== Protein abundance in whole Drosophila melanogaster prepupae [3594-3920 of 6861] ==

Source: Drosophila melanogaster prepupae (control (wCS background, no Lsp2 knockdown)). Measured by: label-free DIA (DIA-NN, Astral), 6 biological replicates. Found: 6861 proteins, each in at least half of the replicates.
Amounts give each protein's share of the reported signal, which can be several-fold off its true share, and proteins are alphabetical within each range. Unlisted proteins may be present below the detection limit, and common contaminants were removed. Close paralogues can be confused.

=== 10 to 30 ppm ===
glutaryl-CoA dehydrogenase (ETF) (152078_at); Arylalkylamine N-acetyltransferase-like 5 (AANATL5); Activated Cdc42 kinase Ack (Ack); Acid phosphatase 1, isoform B (Acph-1); Adenosine deaminase-like protein (Ada); 1-acyl-sn-glycerol-3-phosphate acyltransferase (Agpat2); Mannosyl-oligosaccharide alpha-1,2-mannosidase IA (alpha-Man-Ia); Alpha-methylacyl-CoA racemase, isoform A (Amacr); Ankyrin repeat domain-containing protein 49 (Ankrd49); Cation-transporting ATPase (anne); Uncharacterized protein, isoform B (anon-EST:Posey64); Uncharacterized protein, isoform D (anon-WO0242455.53); ADP ribosylation factor 4 (Arf4); ADP-ribosylation factor 6 (Arf6); Actin-related protein 2/3 complex subunit 3 (Arpc3A); Asator, isoform I (Asator); Apoptotic signal-regulating kinase 1, isoform C (Ask1); Asperous, isoform B (aspr); P-type Cu(+) transporter (ATP7); non-specific serine/threonine protein kinase (aux); BAG2; Nucleosomal histone kinase 1 (ball); Baramicin A1 (BaraA1/BaraA2); AT13539p (BcDNA:AT13539).
Mitochondrial chaperone BCS1 (Bcs1); Ben, isoform C (be); Beag (beag); Uncharacterized protein, isoform B (BEST:GM10035); Bonus, isoform C (bon); Protein brunelleschi (brun); NF-kappa-B inhibitor cactus (cact); Caper, isoform A (Caper); Caspar, isoform C (casp); Nuclear cap-binding protein subunit 1 (Cbp80); Holocytochrome c-type synthase (Cchl); Neutral ceramidase (CDase); Cyclin-dependent kinase 5 homolog (Cdk5); Ceramide transfer protein (cert); LD36051p (CG10057); MIP06012p (CG10135); Thioredoxin-related transmembrane protein 2 homolog (CG11007); Uncharacterized protein, isoform A (CG12822-PA); KIF-binding protein (CG14043); Uncharacterized protein (CG14481); LP13185p (CG15197); GH15921p (cg16820); FI03455p (CG2396); GH11358p (CG30279).
RH13166p (CG31686); tRNA (guanine(37)-N(1))-methyltransferase (CG32281); Non-lysosomal glucosylceramidase (CG33090); Uncharacterized protein, isoform C (CG33291); IP16893p (CG34242-RA); Uncharacterized protein CG43427 (CG43427); Esterase CG5412 (CG5412); MIP21537p (CG5707-RA); DnaJ homolog subfamily C member 25 homolog (CG7872); Uncharacterized protein, isoform B (cg7903); Putative ferric-chelate reductase 1 homolog (CG8399); GH28654p (CG8654-RA); GEO02273p1 (CG8810); Checkpoint suppressor 1-like, isoform C (CHES-1-like); CHK domain ov2 (CHKov2); Probable cytosolic iron-sulfur protein assembly protein Ciao1 (Ciao1); Myosin-VIIa (ck); Chloride channel protein (ClC-b); Canoe, isoform H (cno); Conserved oligomeric Golgi complex subunit 3 (Cog3); Conserved oligomeric Golgi complex subunit 4 (Cog4); Cuticular protein 65Au, isoform A (Cpr65Au); Cuticular protein 67B (Cpr67B); Cleavage and polyadenylation specificity factor 73 (Cpsf73).
RE58433p (Creld); CROL ALPHA (crol); Activator protein 4 (crp); Csl4 (Csl4); COP9 signalosome complex subunit 1b (CSN1b); Cleavage stimulation factor 50 kDa subunit (CstF50); Uncharacterized protein, isoform B (CT35055); Chromosome transmission fidelity 4 (Ctf4); Probable cytochrome P450 4ad1 (Cyp4ad1); Probable cytochrome P450 6a23 (Cyp6a23); GH09096p (cyri); DEAD box protein 21E2 (Dbp21E2); Discs overgrown protein kinase (dco); CTD nuclear envelope phosphatase 1 homolog (Dd); Double hit, isoform C (Dhit); Dorsal-related immunity factor, isoform C (Dif); Diamond (dind); LD46221p (Dmel\CG10916); RH42110p (Dmel\CG11123); RH22417p (Dmel\CG11158); GH01142p (Dmel\CG11400); IP09419p (Dmel\CG11529); AAA+ ATPase domain-containing protein (Dmel\CG12010); RE59932p (Dmel\CG12121).
Uncharacterized protein, isoform A (Dmel\CG12159); Nucleolar pre-ribosomal-associated protein 1 (Dmel\CG12499); LD01937p (Dmel\CG12567); LD08826p (Dmel\CG12935); Uncharacterized protein, isoform C (Dmel\CG12945); U3 small nucleolar ribonucleoprotein protein MPP10 (Dmel\CG13097); CHK kinase-like domain-containing protein (Dmel\CG13658); GEO10764p1 (Dmel\CG14984); LD24839p (Dmel\CG15141); IP09724p (Dmel\CG15877); Uncharacterized protein, isoform C (Dmel\CG16711); HEAT repeat-containing protein 6 (Dmel\CG16989); FI09636p (Dmel\CG17224); Fatty acyl-CoA reductase (Dmel\CG17562); Cytochrome b5-related protein (Dmel\CG17928); LP02352p (Dmel\CG18596); LD35927p (Dmel\CG2258); RING-type E3 ubiquitin transferase (Dmel\CG2681); Carbohydrate kinase PfkB domain-containing protein (Dmel\CG2794); IP12392p (Dmel\CG31436); RE15216p (Dmel\CG33217); Uncharacterized protein, isoform A (Dmel\CG33301); Protein FMC1 homolog (Dmel\CG34117); GH10714p (Dmel\CG3842).
LP05252p (Dmel\CG4151); RE29468p (Dmel\CG42258); Uncharacterized protein, isoform B (Dmel\CG4630); GH10306p (Dmel\CG5577); RH40246p (Dmel\CG5612); RE28271p (Dmel\CG5726); GH01188p (Dmel\CG5886); LD03179p (Dmel\CG5986); GH09623p (Dmel\CG6330); N-acyl-aliphatic-L-amino acid amidohydrolase (Dmel\CG6465); FI02817p (Dmel\CG6583); LD10434p (Dmel\CG6769); GEO08203p1 (Dmel\CG6870); LD28404p (Dmel\CG7168); FI07229p (Dmel\CG7889); LD31448p (Dmel\CG8149); FI02132p (Dmel\CG8249); LD33793p (Dmel\CG8379); Uncharacterized protein, isoform D (Dmel\CG8478); Peptidase S1 domain-containing protein (Dmel\CG8738); Uncharacterized protein, isoform A (Dmel\CG9018); Uncharacterized protein, isoform A (Dmel\CG9444); IP12781p (Dmel\CG9452); GH19483p (Dmel\CG9581).
GEO08445p1 (Dmel\CG9686); LD47749p (Dmel\CG9799); DnaJ homolog, isoform C (DnaJ-H); DNA ligase (DNAlig3); SH2/SH3 adapter protein dreadlocks (dock); D-aminoacyl-tRNA deacylase (Dtd); Protein KTI12 homolog (EG:39E1.2); Protein elav (elav); Elongator complex protein 6 (Elp6); Encore, isoform E (enc); Ecdysteroid-phosphate phosphatase (Epp); FI21813p1 (FBpp0074674); Coiled-coil domain-containing protein 93 (fidipidine); F-box involved in polyQ pathogenesis, isoform A (FipoQ); Protein flightless-1 (fliI); Protein farnesyltransferase subunit beta (Fntb); Homeotic protein female sterile (fs(1)h); GRIP and coiled-coil domain containing 88 kDa (GCC88); ARF GTPase-activating protein Git (Git); Glycerate kinase (Glyctk); Replication factor C subunit 1 (Gnf1); Probable dolichyl pyrophosphate Man9GlcNAc2 alpha-1,3-glucosyltransferase (gny); G protein-coupled receptor kinase 2 (Gprk2); Serine protease grass (grass).
Grip71 (Grip71); Hattifattener, isoform G (haf); Serine protease Hayan (Hayan); CD2 antigen cytoplasmic tail-binding protein 2 homolog (holn1); Heterochromatin protein 1c (HP1c); HMG-coA reductase degradation 3, isoform A (Hrd3); Heat shock protein 22 (Hsp22); Heat shock protein 67B1 (Hsp67Ba); Hyrax (hyx); FI20216p1 (i207); Igloo, isoform A (igl); FI05319p (IKKepsilon); Sodium- and chloride-dependent GABA transporter ine (ine); Integrator complex subunit 1 (IntS1); Integrator complex subunit 6 (IntS6); Iron-sulfur cluster assembly enzyme IscU (IscU); Juvenile hormone binding protein 2, isoform E (Jhbp2); GH28348p (jp); Kank, isoform D (Kank); RE49431p (Khk); Kurtz arrestin (krz); Probable multidrug resistance-associated protein lethal(2)03659 (l(2)03659); Nucleolar protein 10 (l(2)34Fd); FAD-dependent oxidoreductase domain-containing protein 1 homolog (l(2)37Bb).
LD47540p (l(2)k09848); Lethal (3) 04053 (l(3)04053); Tyrosine-protein phosphatase Lar (Lar); La-related protein Larp4B (Larp4B); La-related protein 7 (Larp7); Lipoyl synthase, mitochondrial (Las); FI02109p (lincRNA.1023); Regulator of G-protein signaling loco (loco); Longitudinals lacking protein-like (lolal); LP17136p (LP06294.5prime); Lysophosphatidylcholine acyltransferase (LPCAT); Leucine-rich repeat, isoform F (LRR); Protein mahjong (mahj); Myosin binding subunit, isoform L (Mbs); DNA replication licensing factor Mcm7 (Mcm7); ABC-type xenobiotic transporter (Mdr50); Multidrug resistance protein homolog 65 (Mdr65); Mediator of RNA polymerase II transcription subunit 17 (MED17); Meep (meep); Elongation factor Tu, mitochondrial (mEFTu2); Methionine--tRNA ligase, mitochondrial (MetRS-m); tRNA (guanine-N(7)-)-methyltransferase (Mettl1); Putative inorganic phosphate cotransporter (MFS14); FI21480p1 (mIF2).
LD07342p (mip130); Mitochondrial Rho GTPase (Miro); RING-type E3 ubiquitin transferase (Mrgn1); Mitochondrial ribosomal protein L48, isoform A (mRpL48); Large ribosomal subunit protein mL49 (mRpL49); LD06441p (mRpS35); Miles to go, isoform E (mtgo); Mucin 11A (Muc11A); Myosin 10A, isoform D (Myo10A); NADH dehydrogenase [ubiquinone] 1 alpha subcomplex assembly factor 4 (NdufAF4); Nucleolar complex protein 2 (Noc2); Protein no-on-transient A (nonA-l); CCR4-NOT transcription complex subunit 11 (Not11); Uncharacterized protein, isoform A (NP_649372); Cytosolic Fe-S cluster assembly factor Nubp2 homolog (Nubp2); Nucleoporin Nup37 (Nup37); ORM1-like protein (ORMDL); AT03104p (Pacs); Serine/threonine-protein kinase Pak (Pak); Peroxisomal ATPase PEX1 (Pex1); Polypeptide N-acetylgalactosaminyltransferase 2 (Pgant2); Putative polypeptide N-acetylgalactosaminyltransferase 9 (Pgant9); Putative inorganic phosphate cotransporter (Picot); LD37974p (PIG-U).
Phosphatidylinositol-glycan biosynthesis class X protein (PIG-X); Phosphatidylinositol-specific phospholipase C X domain containing, isoform A (PLCXD); polyribonucleotide nucleotidyltransferase (PNPase); DNA-directed RNA polymerase III subunit RPC2 (Polr3B); LD40504p (PQBP1); Uncharacterized protein, isoform E (PR72); FI18412p1 (Prestin); Prominin-like protein (promL); U4/U6 small nuclear ribonucleoprotein Prp31 (Prp31); Purine-rich binding protein-alpha, isoform G (Pur-alpha); Polychaetoid, isoform O (pyd); QKR58E-3 (qkr58E-3); Rab3 GTPase-activating protein catalytic subunit (Rab3GAP1); DNA repair protein RAD50 (rad50); LD37257p (RAF2); Ran-binding protein 16 (Ranbp16); Rap GTPase activating protein 1, isoform H (RapGAP1); LD40758p (Rassf); Retinoblastoma family protein (Rbf); LD29542p (Rbsn-5); Real-time, isoform B (retm); RINT1-like protein (Rint1); Ribonuclease X25 (RNaseX25); FI04408p (Rox8).
Ribosomal protein S6 kinase II, isoform A (S6kII); ADP-ribosyl cyclase/cyclic ADP-ribose hydrolase (Sarm); Nuclear RNA export factor 1 (sbr); Secretory carrier-associated membrane protein (Scamp); Anillin (scra); DUF2428 domain-containing protein (SD09067p); Semaphorin-2A (Sema2a); Protein alan shepard (shep); NADH dehydrogenase (ubiquinone) complex I, assembly factor 6 homolog (sicily); Stress-activated map kinase-interacting protein 1 (Sin1); 1-phosphatidylinositol 4,5-bisphosphate phosphodiesterase gamma (sl); Slit, isoform F (sli); FI20236p1 (SMAP); E3 ubiquitin-protein ligase Smurf1 (Smurf); GH11294p (SmydA-1); Dorsal-ventral patterning protein Sog (sog); CG6687 protein (Spn88Eb); RE73736p (spoon); Transcription elongation factor SPT6 (Spt6); GEO12018p1 (Srg1); L-serine deaminase (Srr); Serendipity locus protein beta (Sry-beta); GEO09608p1 (ssp7); Guanine nucleotide exchange factor MSS4 homolog (strat).
Stumps, isoform D (stumps); Leucine-rich repeat protein soc-2 homolog (Sur-8); Protein sex-lethal (Sxl); Symplekin (Sym); Syntaxin 8 (Syx8); Transcription initiation factor TFIID subunit 6 (Taf6); Pleiotropic regulator 1 (Tango4); MIP19735p (tapas); TBC1 domain family member 23 (TBC1D23); non-specific serine/threonine protein kinase (Tcs5); L-threonine 3-dehydrogenase, mitochondrial (Tdh); Teneurin-m (Ten-m); Testin (Tes); Thawb (thw); RE03721p (Timm29); Transmembrane protein 131 homolog (Tmem131); Thymidylate kinase (TMPK); Protein tolkin (tok); Translocating chain-associated membrane protein (TRAM); Translin-associated protein X (Trax); RT03118p (TwdlJ); Twenty-four, isoform B (tyf); Splicing factor U2af 38 kDa subunit (U2af38); LD17611p (U3-55K).
SD09427p (U4-U6-60K); UDP-glycosyltransferase family 37 member C2, isoform A (Ugt37C2); Ubiquitin carboxyl-terminal hydrolase Usp2 (Usp2); Ubiquitin carboxyl-terminal hydrolase 30 homolog (Usp30); Protein Vago (Vago); ATP-dependent RNA helicase vasa (vas); V-type proton ATPase subunit D 2 (Vha36-3); Intermembrane lipid transfer protein Vps13D (Vps13D); Vacuolar protein sorting-associated protein 16 homolog (Vps16A); Visgun, isoform E (vsg); FI11703p (vtd); Serine/threonine-protein kinase Wnk (Wnk); Putative inactive tyrosine-protein kinase Wsck (Wsck); Wunen, isoform C (wun); Bee-milk protein (yellow-d).